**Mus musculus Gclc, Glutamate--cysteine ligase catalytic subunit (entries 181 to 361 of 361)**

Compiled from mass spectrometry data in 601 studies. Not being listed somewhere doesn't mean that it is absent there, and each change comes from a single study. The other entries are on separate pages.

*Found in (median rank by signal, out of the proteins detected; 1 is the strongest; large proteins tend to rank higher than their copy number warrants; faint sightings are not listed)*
left atrium [no. 2400 of 5300 (2 studies, 2300 to 2500)]
γδT17 cells [no. 2600 of 6100 (1 study)]
Th2 cells [no. 2900 of 7200 (2 studies, 2600 to 3100)]
Ba/F3 cells [no. 2500 of 5300 (2 studies, 2400 to 2600)]
lung tumor [no. 2400 of 5000 (2 studies, 1800 to 3100)]
embryonic stem cells [no. 2500 of 5000 (21 studies, middle half 2200 to 3000)]
submandibular gland [no. 2200 of 3900 (1 study)]
gastruloids [no. 2500 of 5000 (1 study)]
neural stem cells [no. 2200 of 4000 (3 studies, 1600 to 2300)]
cerebrospinal fluid [no. 1800 of 2800 (1 study)]
MH22a cells [no. 2800 of 6300 (1 study)]
glomerulus [no. 2500 of 5100 (4 studies, 1600 to 3100)]
MutuDC cells [no. 2800 of 6400 (1 study)]
brown adipose tissue [no. 2400 of 4700 (7 studies, 1100 to 3200)]
embryo [no. 2700 of 5700 (1 study)]
naive CD8+ T cells [no. 2500 of 4700 (2 studies, 2000 to 3000)]
spinal cord macrophages [no. 3300 of 8400 (1 study)]
activated splenocytes [no. 2600 of 5000 (1 study)]
blastocyst [no. 2600 of 5200 (2 studies, 2200 to 3100)]
jejunum [no. 2700 of 5400 (3 studies, 2100 to 3800)]
small intestine epithelium [no. 2400 of 4200 (2 studies, 2000 to 2800)]
skeletal muscle [no. 2300 of 3800 (6 studies, 880 to 3600)]
colon [no. 2600 of 4800 (7 studies, 720 to 3600)]
lineage-negative bone marrow cells [no. 2400 of 4000 (1 study)]
CD8+ T cells [no. 3100 of 6800 (9 studies, middle half 2900 to 3300)]
iKras PDAC cells [no. 2700 of 5100 (1 study)]
embryonic cerebral cortex [no. 3000 of 6200 (2 studies, 2900 to 3100)]
peritoneal mast cells [no. 2600 of 4700 (1 study)]
gonadal white adipocytes [no. 3400 of 7600 (1 study)]
left ventricle [no. 2700 of 4900 (4 studies, 2400 to 3200)]
fibroblasts [no. 3200 of 6400 (2 studies, 2800 to 3500)]
mesangial cells [no. 2300 of 3500 (1 study)]
Hoxb8 progenitor cells [no. 2700 of 4800 (1 study)]
primary myoblasts [no. 3100 of 6000 (1 study)]
natural killer cells [no. 2700 of 4600 (2 studies, 2500 to 2900)]
lung neutrophils [no. 2600 of 4200 (1 study)]
T cells [no. 3300 of 6800 (2 studies, 2500 to 4100)]
forebrain excitatory neurons [no. 2700 of 4700 (1 study)]
mixed forebrain culture [no. 2300 of 3300 (1 study)]
peritoneal exudate cells [no. 2800 of 4700 (1 study)]
AML cells [no. 3000 of 5600 (1 study)]
mast cells [no. 3300 of 6600 (1 study)]
splenic red pulp macrophages [no. 3300 of 6400 (1 study)]
T-cell blasts [no. 2600 of 4100 (1 study)]
circle of Willis [no. 2600 of 4000 (1 study)]
MIN6 cells [no. 3700 of 8300 (1 study)]
CGR8 cells [no. 3200 of 6000 (1 study)]
head [no. 3200 of 5800 (1 study)]
right ventricle [no. 2900 of 4900 (3 studies, 2500 to 3100)]
adipose tissue [no. 3400 of 6500 (1 study)]
NCU10K cells [no. 2500 of 3600 (1 study)]
Th17 cells [no. 3400 of 6000 (1 study)]
activated CD4+ T cells [no. 3000 of 4600 (2 studies, 2900 to 3000)]
paw skin [no. 3700 of 6900 (2 studies, 3500 to 3800)]
cytotoxic T cells [no. 3600 of 6700 (4 studies, 3000 to 4200)]
marginal zone B cells [no. 3100 of 4900 (1 study)]
preCFU-E bone marrow progenitors [no. 2900 of 4400 (1 study)]
splenic marginal zone B cells [no. 3100 of 4900 (1 study)]
mini-oocytes [no. 3500 of 6000 (1 study)]
peritoneal macrophages [no. 3700 of 6800 (1 study)]
MEF cells [no. 3200 of 5100 (1 study)]
spinal cord stem cell cultures [no. 3200 of 4900 (1 study)]
cardiac outflow tract [no. 3900 of 6200 (1 study)]
lymph node T cells [no. 4100 of 7000 (1 study)]
pancreatic epithelial cells [no. 3600 of 5400 (1 study)]
colon epithelium (Mus musculus with Citrobacter rodentium) [no. 4100 of 6300 (1 study)]
hematopoietic progenitor cells [no. 4200 of 6600 (1 study)]
somites [no. 4700 of 7500 (1 study)]
primary neurons [no. 5300 of 9200 (1 study)]
anterior presomitic mesoderm [no. 4800 of 7500 (1 study)]
posterior presomitic mesoderm [no. 5000 of 7400 (1 study)]

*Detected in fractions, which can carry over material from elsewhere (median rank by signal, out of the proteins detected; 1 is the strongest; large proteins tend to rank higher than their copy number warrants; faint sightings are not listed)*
hepatocytes, culture medium [no. 130 of 1400 (1 study)]
liver, cytoplasm [no. 290 of 6600 (1 study)]
primary hepatocytes, culture medium [no. 240 of 2900 (1 study)]
reprogrammed hepatocytes, culture medium [no. 220 of 1700 (1 study)]
liver, post-nuclear supernatant [no. 360 of 3800 (1 study)]
astrocytes, culture medium [no. 480 of 3400 (1 study)]
8661 pancreatic cancer cells, culture medium [no. 480 of 2600 (1 study)]
liver, nuclear extract [no. 780 of 6500 (1 study)]
liver, membranes [no. 610 of 3500 (1 study)]
kidney, nuclear extract [no. 960 of 7200 (1 study)]
lung, nuclear extract [no. 1100 of 7400 (1 study)]
lung, extracellular vesicles [no. 770 of 3600 (1 study)]
mesothelial cells, cytosol [no. 900 of 4200 (1 study)]
C2C12 cells, cytoplasm [no. 1300 of 6900 (1 study)]
cerebral cortex, synaptoneurosomes [no. 1500 of 8600 (1 study)]
hippocampus, cytosol [no. 1500 of 7800 (1 study)]
cerebral cortex, cytosol [no. 1600 of 8200 (1 study)]
striatum, synaptosomes [no. 2000 of 7800 (1 study)]
bone marrow, cytoplasm [no. 2100 of 7300 (1 study)]

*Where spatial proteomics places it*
cytosol [E14TG2a cells]
cytoplasm [liver]

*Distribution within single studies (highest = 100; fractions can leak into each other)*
glomerular endothelial cells 100, mesangial cells 55, podocytes 44
liver 100, kidney 78, brain 22
kidney 100, lung 67, spleen 46, thymus 42
cultured microglia 100, BV-2 cells 47, microglia 40
liver 100, kidney 84, brain 33
liver 100, kidney 58, lung 41, bone marrow 34, down to skeletal muscle 11
dorsal spinal cord 100, sciatic nerve 40, dorsal root ganglion 30, paw skin 16
fractions of neural stem cells: cytosol 100, whole 43, nucleus 5
fractions of 4T1 cells: large extracellular vesicles 100, 2800 g pellet 86, small extracellular vesicles 79, blebbisomes 58, down to motile vesicles 43

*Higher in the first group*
activated vs naive [primary B cells from mouse lymph nodes]: 1.8x (n=3)
5 days after Trypanosoma brucei brucei infection vs before infection, in control Black mice [blood plasma of C57BL/6 (Black) mice]: 4.6x (n=4)
5 days after Trypanosoma brucei brucei infection vs before infection, in haptoglobin-knockout mice [blood plasma of haptoglobin-knockout mice]: 5.1x (n=4)
4 weeks vs 1 week of age [brain of C57BL/6J mice]: 2.1x (n=9)
Ant2 knockout vs wild type [CD8 T cells from spleen of mice]: quantified only in Ant2 knockout (n=5)
germ-free vs conventional microbiota [cecum of adult female C57BL/6J mice]: 2.3x (n=7)
epiblast-like stem cells (72 h) vs 2iL ground state [mouse E14Tg2a embryonic stem cells]: 1.7x (n=3)
CHIR99021 only (PD0325901 withdrawn) for 3 days vs 2iL [mouse E14Tg2a embryonic stem cells]: 1.5x (n=3)
epiblast-like cells (48 h differentiation) vs naive embryonic stem cells, both wild type [epiblast-like cells differentiated for 48 h from mouse J1 embryonic stem cells vs naive mouse J1 embryonic stem cells cultured in 2i/LIF]: 1.6x (n=3)
4 weeks high-fat diet then 4 weeks chow vs 8 weeks regular chow [epididymal visceral white adipose tissue of mice]: 2.7x (n=5)
48 h vs 0 h [mouse embryonic stem cell-derived gastruloids]: 2x (n=3)
medium from Atg7 knockout adipocytes vs medium from wild type adipocytes, both on high-fat diet [medium conditioned for 24 h by gonadal white adipose tissue adipocytes from high-fat-diet-fed mice]: 3.2x (n=4)
6-AN/Cys@ZIF-8 (24 h) vs untreated [mouse Hepa1-6 hepatoma cells]: 1.6x (n=4)
hymeglusin vs untreated control [mouse small intestinal organoids grown in culture]: 1.8x (n=3)
differentiated enterocyte-like state (Wnt inhibition with IWP-2) vs crypt-like state (Wnt stimulation with CHIR99021) [mini-gut organoids grown from mouse Lgr5+ intestinal stem cells in Matrigel]: 2.3x (n=3)
differentiated (Wnt inhibition, IWP-2) vs crypt-like (Wnt stimulation, CHIR99021) [mini-gut organoids grown in Matrigel from mouse Lgr5+ intestinal stem cells]: 2.3x (n=3)
4 weeks vs 1 week of age [kidney of C57BL/6J mice]: 2.7x (n=10)
ethanol vs untreated, in wild-type cells [mouse kidney medullary (KM) cells]: quantified only in WT EtOH (n=3)
ethanol vs untreated, in Bbs4 knockout cells [mouse kidney medullary (KM) cells]: 2.2x (n=3)
postnatal day 30 vs postnatal day 1, wild type [whole lenses of postnatal day 30 C57BL/6J mice vs whole lenses of postnatal day 1 C57BL/6J mice]: 4.1x (n=3)
hepatocyte-specific HyD-LIR-Venus expression (Alb-Cre) vs HyD-LIR flox/flox control without Cre [livers of 5-week-old HyD-LIR flox/flox mice]: 7.2x
NRF1 knockout vs control [liver of adult C57BL/6 mice]: 1.7x (n=12)
4 weeks vs 1 week of age [liver of C57BL/6J mice]: 1.9x (n=10)
hepatocyte-specific Atg7 knockout vs control [cytoplasmic fraction of livers from 3-month-old C57BL/6 mice]: 4x
hepatocyte Atg7 knockout with p62 S351A vs control [cytoplasmic fraction of livers from 3-month-old C57BL/6 mice]: 2.3x
osmotic stress (sucrose 450 mosm/L, 24 h) vs control medium, both Bpgm knockdown [mouse embryonic fibroblast (MEF) cells]: 2x (n=5)
tirapazamine-resistant subline (kept in 5 µM tirapazamine) vs parental line [mouse MH22a hepatoma cells]: 3.4x (n=3)
cerulein-induced acute pancreatitis vs sham [pancreas of mice]: 2.4x (n=6)
beta-cell Vps41 knockout vs floxed control [pancreatic islets of female mice]: 1.8x (n=3)
24 h 2D culture of primary hepatocytes vs whole liver [primary hepatocytes isolated from liver of adult male C57BL/6NTac mice and 2D-cultured vs liver of adult male C57BL/6NTac mice]: 2.1x (n=8)
14-week-old vs 4-week-old females [sciatic nerve of C57BL/6J mice]: 1.6x (n=3)

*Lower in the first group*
low-quality vs standard-quality feeder layer, medium at 6 h [conditioned medium of lethally irradiated mouse 3T3-J2 fibroblast feeder cells]: 3.3x (n=3)
low-quality vs standard-quality feeder layer, medium at 16 h [conditioned medium of lethally irradiated mouse 3T3-J2 fibroblast feeder cells]: 6.2x (n=3)
leukemia with homozygous mutant IL7R vs control pro/pre-B cells [sorted CD45-intermediate B220-intermediate IgM-negative pro- and pre-B cell precursors from bone marrow of mice]: 2.4x (n=3)
CD3/CD28 stimulation for 48 h vs not stimulated, Foxk1 knockout [CD8+ T cells from wild-type mice]: 1.7x (n=4)
CRM12 C. rodentium-attached cells (6 dpi) vs uninfected [EpCAM+ colonic epithelial cells sorted from distal colon of C57BL/6 mice]: 1.6x (n=3)
CYLD-deficient vs wild-type, day 3 of reprogramming [mouse embryonic fibroblasts and early iPSC colonies during reprogramming with Yamanaka factors]: 2.5x (n=3)
CYLD-deficient vs wild-type, day 4 of reprogramming [mouse embryonic fibroblasts and early iPSC colonies during reprogramming with Yamanaka factors]: 3.2x (n=3)
120 h vs 0 h [mouse embryonic stem cell-derived gastruloids]: 1.5x (n=3)
TGFB1 vs untreated, in wild-type hepatocytes [conditioned medium (secretome) of cultured wild-type mouse hepatocytes]: 2.1x (n=4)
Pam3CSK4 (100 ng/mL, 6 h) vs untreated [immortalized bone-marrow-derived macrophages from mice]: 2x (n=3)
transfected Kdo2-lipid A (1 ng/mL, 24 h) vs untreated [immortalized bone-marrow-derived macrophages from mice]: 1.6x (n=3)
Pam3CSK4 priming then transfected lipid IVa vs untreated [immortalized bone-marrow-derived macrophages from mice]: 1.9x (n=3)
unilateral ureteral obstruction vs sham operation [kidney of adult mice]: 4.2x (n=5)
Apc/Smad4 intestinal cancer cachexia vs wild-type littermates, females [liver of C57BL/6N-background mice]: 1.7x (n=2)
Apc/Smad4 intestinal cancer cachexia vs wild-type littermates, males [liver of C57BL/6N-background mice]: 1.7x (n=2)
SEKI melanoma xenograft cachexia vs tumour-free controls, females [liver of BALB/c nude mice]: 1.9x (n=2)
SEKI melanoma xenograft cachexia vs tumour-free controls, males [liver of BALB/c nude mice]: 1.9x (n=2)
MYC-driven hepatocellular carcinoma (MYC on) vs normal liver (MYC off) [liver of LAP-tTA/tetO-MYC mice]: 5.9x (n=9)
liver-specific Lonp1 knockout vs wild type [liver of mice]: 1.5x (n=3)
cold (5 °C) vs thermoneutral (30 °C), 3 weeks [liver of male C57BL/6J mice]: 1.9x (n=8)
p62 S351A knock-in vs p62 wild type, both with hepatocyte Atg7 knockout [cytoplasmic fraction of livers from 3-month-old C57BL/6 mice]: 1.8x
p62 T352A knock-in vs p62 wild type, both with hepatocyte Atg7 knockout [cytoplasmic fraction of livers from 3-month-old C57BL/6 mice]: 4.1x
C26 tumour-bearing cachexia vs PBS control, both vehicle-treated [liver of adult male CD2F1 mice]: 1.7x (n=4)
32 °C vs 37 °C, both in 350 mOsm/l medium [quiescent primary lung fibroblasts from mice, grown to confluence in culture]: 1.5x (n=2)
IgE and IL-4 vs untreated [cultured primary mouse mast cells]: 1.6x (n=4)
APP NL-G-F knock-in vs wild type, 12 months old [CD11b-positive microglia isolated from cerebrum of mice]: 1.6x (n=3)
postnatal day 15 vs day 10 [oocytes isolated from mouse ovaries]: 1.8x (n=6)
imiquimod with vehicle gel vs vehicle gel only [back skin of adult mice]: 2x (n=6)

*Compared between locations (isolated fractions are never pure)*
MoVes vs small EVs [extracellular vesicles from mouse 4T1 breast cancer cells]: 1.6x lower (n=3)
MoVes vs large EVs [extracellular vesicles from mouse 4T1 breast cancer cells]: 2.5x lower (n=3)
abscess interface vs cortex, 10 days post infection [Mus musculus]: quantified only in Cortex 10 dpi (n=2)
isolated brain endothelial cells vs full brain tissue [Mus musculus]: 2.1x lower (n=4)
cTECs vs mTECs [Mus musculus]: 1.5x lower (n=3)
dorsal spinal cord vs dorsal root ganglia [Mus musculus]: 3.3x higher (n=6)
kidney vs brain [Mus musculus]: 3.5x higher (n=2)
kidney vs brain [Mus musculus]: 2.5x higher (n=2)
abscess vs cortex, 4 days post infection [Mus musculus]: 4.4x lower (n=3)
liver vs brain [Mus musculus]: 4.5x higher (n=2)
liver vs brain [Mus musculus]: 3x higher (n=2)
lung vs kidney [Mus musculus]: 1.7x lower (n=3)
lung vs liver [Mus musculus membranes]: quantified only in Liver untreated (n=3)
lung vs liver, ZT10 [Mus musculus nuclear extract]: 3.2x lower (n=3)
mesangial cells vs endothelial cells [Mus musculus]: 1.7x lower (n=5)
nucleus vs whole cell input [mouse neural stem cells]: 7.9x lower (n=4)
nucleus vs cytosol [mouse neural stem cells]: 19x lower (n=4)
podocytes vs endothelial cells [Mus musculus]: 2.2x lower (n=5)
outer nuclear layer vs photoreceptor segments, in control mice [Mus musculus]: 1.6x higher (n=6)

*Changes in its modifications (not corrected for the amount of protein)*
K492 lactylation (P97494): severe AKI day 7 vs control [kidney of mice]: 5.8x lower (n=3)
S5 phosphorylation (P97494): etoposide (0.5 µM, 4 h) vs untreated [mouse embryonic stem cells grown in SILAC medium]: 3.1x higher (n=2)